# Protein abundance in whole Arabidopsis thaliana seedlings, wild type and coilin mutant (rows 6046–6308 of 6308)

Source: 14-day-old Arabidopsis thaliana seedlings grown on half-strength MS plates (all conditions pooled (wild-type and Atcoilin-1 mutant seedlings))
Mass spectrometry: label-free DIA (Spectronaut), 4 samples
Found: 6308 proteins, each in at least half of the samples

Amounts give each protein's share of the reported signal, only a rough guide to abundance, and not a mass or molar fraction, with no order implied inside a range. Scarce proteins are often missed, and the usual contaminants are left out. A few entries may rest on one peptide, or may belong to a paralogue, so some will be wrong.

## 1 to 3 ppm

| gene | protein |
| --- | --- |
| ABCB1 | ABC transporter B family member 1 |
| ABCB26 | ABC transporter B family member 26, chloroplastic |
| ABCG33/ABCG37 | ABC transporter G family member 33 |
| ACBP3 | Acyl-CoA-binding domain-containing protein 3 |
| AHL1 | AT-hook motif nuclear-localized protein 1 |
| ARP | DNA-(apurinic or apyrimidinic site) endonuclease, chloroplastic |
| At1g04200 | Dymeclin |
| At1g09900 | Pentatricopeptide repeat-containing protein At1g09900 |
| At1g10850 | Receptor-kinase isolog |
| At1g20410 | tRNA pseudouridine(55) synthase |
| At1g52820 | (thale cress) hypothetical protein |
| At1g54610 | Probable serine/threonine-protein kinase At1g54610 |
| At1g63810 | Nucleolar protein |
| At1g69460 | Transmembrane emp24 domain-containing protein p24delta10 |
| At1g71350 | At1g71350 |
| AT1G73840.1 |  |
| At1g79080 | Pentatricopeptide repeat-containing protein At1g79080, chloroplastic |
| At2g25530 | AFG1-like ATPase family protein |
| At2g34357 | ARM repeat superfamily protein |
| At2g35790 | (thale cress) hypothetical protein |
| At2g35800 | EF-hand domain-containing protein |
| At2g42770 | Expressed protein |
| At2g44380 | At2g44380 |
| At3g05500 | REF/SRPP-like protein At3g05500 |
| At3g08980 | Mitochondrial inner membrane protease subunit 2 |
| At3g10970 | Haloacid dehalogenase-like hydrolase (HAD) superfamily protein |
| At3g26730 | RING/U-box superfamily protein |
| At3g27700 | Zinc finger CCCH domain-containing protein 41 |
| AT3G44850.1 |  |
| At3g48380 | Probable Ufm1-specific protease |
| At3g52640/At3g52650 | Nicastrin |
| At4g00755 | F-box protein At4g00755 |
| At4g01860 | At4g01860 |
| At4g02405 | S-adenosyl-L-methionine-dependent methyltransferases superfamily protein |
| AT4G02720.1 |  |
| At4g08240 | At4g08240 |
| At4g16765 | 2-oxoglutarate (2OG) and Fe(II)-dependent oxygenase superfamily protein |
| At4g18375 | KH domain-containing protein At4g18375 |
| At4g19720 | Glycosyl hydrolase family protein with chitinase insertion domain-containing protein |
| At4g27750 | ISI1 |
| At4g28210 | (thale cress) hypothetical protein |
| At4g30780 | ATP-dependent DNA helicase |
| At5g05100 | (thale cress) hypothetical protein |
| At5g05990 | AT5g05990/K18J17_19 |
| At5g07910 | Leucine-rich repeat (LRR) family protein |
| At5g08440 | Transmembrane protein |
| At5g11840 | YCF36, putative (DUF1230) |
| At5g13720 | Uncharacterized protein At5g13720 |
| At5g15810 | tRNA (guanine(26)-N(2))-dimethyltransferase 1 |
| At5g16930 | AAA+ ATPase domain-containing protein |
| At5g17010 | D-xylose-proton symporter-like 2 |
| At5g18190 | Putative casein kinase |
| At5g19300 | At5g19300 |
| At5g20550 | (thale cress) hypothetical protein |
| At5g23535 | (thale cress) hypothetical protein |
| At5g25520 | SPOC domain / Transcription elongation factor S-II protein |
| At5g28040 | Probable transcription factor At5g28040 |
| At5g44390 | Berberine bridge enzyme-like 25 |
| At5g64500 | Probable sphingolipid transporter spinster homolog 2 |
| AtChr3@1247686@1249978 |  |
| ATG5 | Autophagy protein 5 |
| BZIP25 | Basic leucine zipper 25 |
| CBSDUF6 | DUF21 domain-containing protein At4g33700 |
| CCB2 | Protein COFACTOR ASSEMBLY OF COMPLEX C SUBUNIT B CCB2, chloroplastic |
| CGR3 | Probable pectin methylesterase CGR3 |
| CKB1 | Casein kinase II subunit beta-1 |
| CLC-C | Chloride channel protein CLC-c |
| CLPX2 | CLP protease regulatory subunit CLPX2, mitochondrial |
| CML20 | Probable calcium-binding protein CML20 |
| CXE13 | Probable carboxylesterase 13 |
| CYP705A5 | Cytochrome P450 705A5 |
| DEK1 | DEK domain-containing chromatin-associated protein 1 |
| EFL2 | Protein ELF4-LIKE 2 |
| ESD4 | Ubiquitin-like-specific protease ESD4 |
| EXPA13 | Expansin-A13 |
| G6PD4 | Inactive glucose-6-phosphate 1-dehydrogenase 4, chloroplastic |
| ILP1 | Transcriptional repressor ILP1 |
| IPUT1 | Inositol phosphorylceramide glucuronosyltransferase 1 |
| KIN14E | Kinesin-like protein KIN-14E |
| KINUA | Kinesin-like protein KIN-UA |
| KNAT4 | Homeobox protein knotted-1-like 4 |
| LTP8 | Non-specific lipid-transfer protein 8 |
| MPK16 | Mitogen-activated protein kinase 16 |
| MSI5 | WD-40 repeat-containing protein MSI5 |
| NAA20 | N-terminal acetyltransferase B complex catalytic subunit NAA20 |
| NAGS2 | Probable amino-acid acetyltransferase NAGS2, chloroplastic |
| NDA1 | Internal alternative NAD(P)H-ubiquinone oxidoreductase A1, mitochondrial |
| NHL12 | NDR1/HIN1-like protein 12 |
| NRAMP4 | Metal transporter Nramp4 |
| O3L1 | Protein OXIDATIVE STRESS 3 LIKE 1 |
| OS9 | Protein OS-9 homolog |
| OXA1L | Mitochondrial inner membrane protein OXA1-like |
| PAM16L2 | Mitochondrial import inner membrane translocase subunit PAM16 like 2 |
| PCO4 | Plant cysteine oxidase 4 |
| PDC4 | Pyruvate decarboxylase 4 |
| PER55 | Peroxidase 55 |
| PER64 | Peroxidase 64 |
| PLDBETA1 | Phospholipase D beta 1 |
| PME8 | Probable pectinesterase 8 |
| PRN1 | Pirin-1 |
| RH10 | DEAD-box ATP-dependent RNA helicase 10 |
| RH18 | DEAD-box ATP-dependent RNA helicase 18 |
| RLT1 | Homeobox-DDT domain protein RLT1 |
| SBP3 | Selenium-binding protein 3 |
| SOT15 | Cytosolic sulfotransferase 15 |
| SPY | Probable UDP-N-acetylglucosamine--peptide N-acetylglucosaminyltransferase SPINDLY |
| SSL5 | Protein STRICTOSIDINE SYNTHASE-LIKE 5 |
| STR4A | Rhodanese-like domain-containing protein 4A, chloroplastic |
| STR7 | Rhodanese-like domain-containing protein 7 |
| STY13 | Serine/threonine-protein kinase STY13 |
| TK1B | Thymidine kinase b |
| UPL6 | E3 ubiquitin-protein ligase UPL6 |
| VPS20.1 | Vacuolar protein sorting-associated protein 20 homolog 1 |
| VPS20.2 | Vacuolar protein sorting-associated protein 20 homolog 2 |
| WAT1 | Protein WALLS ARE THIN 1 |
| XBAT35 | Putative E3 ubiquitin-protein ligase XBAT35 |

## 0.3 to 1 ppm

| gene name | protein name |
| --- | --- |
| 4CL4 | 4-coumarate--CoA ligase 4 |
| AAE18 | Probable acyl-activating enzyme 18, peroxisomal |
| ABA3 | Molybdenum cofactor sulfurase |
| ABCB27 | ABC transporter B family member 27 |
| ABCC5 | ABC transporter C family member 5 |
| ABCG7 | ABC transporter G family member 7 |
| ANTR1 | Sodium-dependent phosphate transport protein 1, chloroplastic |
| ASK18 | SKP1-like protein 18 |
| At1g01770 | Propionyl-CoA carboxylase |
| At1g06720 | P-loop containing nucleoside triphosphate hydrolases superfamily protein |
| At1g07840 | AT1G07840 protein |
| At1g09390 | GDSL esterase/lipase At1g09390 |
| At1g13160 | Protein SDA1 |
| At1g15400 | Uncharacterized protein At1g15400 |
| At1g20430 | Uncharacterized protein |
| At1g22200 | Endoplasmic reticulum vesicle transporter protein |
| At1g22750 | Transmembrane protein |
| At1g22850 | (thale cress) hypothetical protein |
| At1g33230 | TMPIT-like protein |
| At1g51890 | Probable LRR receptor-like protein kinase At1g51890 |
| At1g52780 | RING-type E3 ubiquitin transferase |
| AT1G58220.1 |  |
| At1g60620 | DNA-directed RNA polymerases I and III subunit RPAC1 |
| At1g63110 | AT1G63110 protein |
| At1g65000 | At1g65000 |
| At1g73740 | Glycosyltransferase |
| At1g74010 | strictosidine synthase |
| At1g76060 | Uncharacterized protein At1g76060 |
| At2g04940 | Phospholipid scramblase |
| At2g05260 | (thale cress) hypothetical protein |
| At2g20010 | Gls protein (DUF810) |
| At2g23200 | Probable receptor-like protein kinase At2g23200 |
| At2g31240 | Putative kinesin light chain |
| At2g32030 | Acyl-CoA N-acyltransferases (NAT) superfamily protein |
| At2g33630 | 3-beta hydroxysteroid dehydrogenase/isomerase domain-containing protein |
| At2g38780 | Cytochrome C oxidase subunit |
| At2g38870 | Protease inhibitor |
| At2g39960 | Signal peptidase complex subunit 2 |
| At2g42310 | Uncharacterized protein |
| At2g44770 | ELMO/CED-12 family protein |
| At2g47060 | Probable receptor-like protein kinase At2g47060 |
| At3g06620 | non-specific serine/threonine protein kinase |
| At3g07180 | GPI transamidase component PIG-S-like protein |
| At3g13150 | Pentatricopeptide repeat-containing protein At3g13150 |
| At3g19120 | AT3g19120/MVI11_3 |
| At3g23530 | AT3g23510/MEE5_5 |
| At3g45830 | DEUBAD domain-containing protein |
| At3g47010 | Glycosyl hydrolase family protein |
| At3g47630 | Phosphatidate cytidylyltransferase, mitochondrial |
| At3g47940 | (thale cress) hypothetical protein |
| AT3G49490.1 |  |
| At3g49725 | GTP-binding protein At3g49725, chloroplastic |
| At4g03140 | Putative alcohol dehydrogenase |
| At4g29400 | Oxidoreductase/transition metal ion-binding protein (DUF3531) |
| At4g31080 | Lunapark zinc ribbon domain-containing protein |
| At4g33740 | Myb-like protein X |
| At4g36080 | ATM-like protein |
| At5g05710 | PH domain-containing protein |
| At5g08320 | At5g08320 |
| At5g12120 | (thale cress) hypothetical protein |
| At5g13310 | (thale cress) hypothetical protein |
| At5g25590 | Uncharacterized protein |
| At5g37590 | Tetratricopeptide repeat (TPR)-like superfamily protein |
| At5g48680 | At5g48680 |
| At5g49400 | (thale cress) hypothetical protein |
| AT5G50340.1 |  |
| At5g51510 | (thale cress) hypothetical protein |
| At5g52010 | C2H2-type domain-containing protein |
| At5g53970 | Probable aminotransferase TAT2 |
| At5g55040 | DNA-binding bromodomain-containing protein |
| At5g55960 | Transmembrane protein 245 |
| At5g57410 | (thale cress) hypothetical protein |
| At5g63010 | Diphthine methyltransferase |
| ATG18H | Autophagy-related protein 18h |
| BEH4 | BES1/BZR1 homolog protein 4 |
| BIM1 | Transcription factor BIM1 |
| BSK8 | Serine/threonine-protein kinase BSK8 |
| BTAF1 | TATA-binding protein-associated factor BTAF1 |
| BZR2 | Protein BRASSINAZOLE-RESISTANT 2 |
| CCB4 | Protein COFACTOR ASSEMBLY OF COMPLEX C SUBUNIT B CCB4, chloroplastic |
| CDKE-1 | Cyclin-dependent kinase E-1 |
| CENH3 | Histone H3-like centromeric protein CENH3 |
| CLAMT | Carlactonoate CLA methyltransferase |
| CYP71A18/CYP71A12/CYP71A13/… | Cytochrome P450 71A18 |
| DET1 | Light-mediated development protein DET1 |
| DGK7 | Diacylglycerol kinase 7 |
| DSEL | Phospholipase A1-IIgamma |
| ECA1 | Calcium-transporting ATPase 1, endoplasmic reticulum-type |
| EDR2/EDR2L | Protein ENHANCED DISEASE RESISTANCE 2 |
| EMB1270 | Pentatricopeptide repeat-containing protein At3g18110, chloroplastic |
| EREX | PX domain-containing protein EREX |
| EXO84C | Exocyst complex component EXO84C |
| FPP4 | Filament-like plant protein 4 |
| FT | Protein FLOWERING LOCUS T |
| FTSH3 | ATP-dependent zinc metalloprotease FTSH 3, mitochondrial |
| GPA1 | Guanine nucleotide-binding protein alpha-1 subunit |
| HAG1 | Histone acetyltransferase GCN5 |
| HRD3A | ERAD-associated E3 ubiquitin-protein ligase component HRD3A |
| HSPRO2 | Nematode resistance protein-like HSPRO2 |
| KIN14J | Kinesin-like protein KIN-14J |
| KLCR2 | Protein KINESIN LIGHT CHAIN-RELATED 2 |
| KNAT5 | Homeobox protein knotted-1-like 5 |
| KO | Ent-kaurene oxidase, chloroplastic |
| LPEAT1 | Lysophospholipid acyltransferase LPEAT1 |
| MBD2 | Methyl-CpG-binding domain-containing protein 2 |
| MCU2 | Calcium uniporter protein 2, mitochondrial |
| MRL7L | Thioredoxin-like fold domain-containing protein MRL7L, chloroplastic |
| O3L4 | Protein OXIDATIVE STRESS 3 LIKE 4 |
| PAP27 | Probable inactive purple acid phosphatase 27 |
| PBL27 | Serine/threonine-protein kinase PBL27 |
| PCMP-A2 | Pentatricopeptide repeat-containing protein At4g18520, chloroplastic |
| PDV2 | Plastid division protein PDV2 |
| PEX1 | Peroxisomal ATPase PEX1 |
| PFK2 | ATP-dependent 6-phosphofructokinase 2 |
| PP16-1 | 16 kDa phloem protein 1 |
| PRA1F3 | PRA1 family protein F3 |
| PVA21 | Vesicle-associated protein 2-1 |
| RDM3 | Protein RNA-directed DNA methylation 3 |
| RDM4 | RNA-directed DNA methylation 4 |
| RH57 | DEAD-box ATP-dependent RNA helicase 57 |
| RLP29 | Receptor like protein 29 |
| RLT2 | Homeobox-DDT domain protein RLT2 |
| rsgA | Small ribosomal subunit biogenesis GTPase RsgA 1, mitochondrial |
| RTM1 | Protein RESTRICTED TEV MOVEMENT 1 |
| SAC3B | SAC3 family protein B |
| SCL13 | Scarecrow-like protein 13 |
| SCPL28 | Serine carboxypeptidase-like 28 |
| SYP81 | Syntaxin-81 |
| THAL | Protein THALLO |
| THO5A | THO complex subunit 5A |
| TMN10 | Transmembrane 9 superfamily member 10 |
| WIT1 | WPP domain-interacting tail-anchored protein 1 |
| XTH15 | Xyloglucan endotransglucosylase/hydrolase protein 15 |
| XXT5 | Probable xyloglucan 6-xylosyltransferase 5 |

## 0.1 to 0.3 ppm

| gene | protein name |
| --- | --- |
| ASK10 | Shaggy-related protein kinase kappa |
| At2g20940 | DUF1279 domain-containing protein |
| At3g24530 | AAA-type ATPase family protein / ankyrin repeat family protein |
| At3g26085 | CAAX amino terminal protease family protein |
| AT4G14350.1 |  |
| At4g29950 | Ypt/Rab-GAP domain of gyp1p superfamily protein |
| At4g30490 | AFG1-like ATPase family protein |
| At4g33120 | Uncharacterized protein |
| ICL | Isocitrate lyase |
| PCH1 | Protein PHOTOPERIODIC CONTROL OF HYPOCOTYL 1 |
| PMIR1 | Protein PLASTID MOVEMENT IMPAIRED 1-RELATED 1 |
| SAC1 | Phosphatidylinositol-3-phosphatase SAC1 |

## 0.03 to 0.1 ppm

| gene | name |
| --- | --- |
| RH46 | DEAD-box ATP-dependent RNA helicase 46 |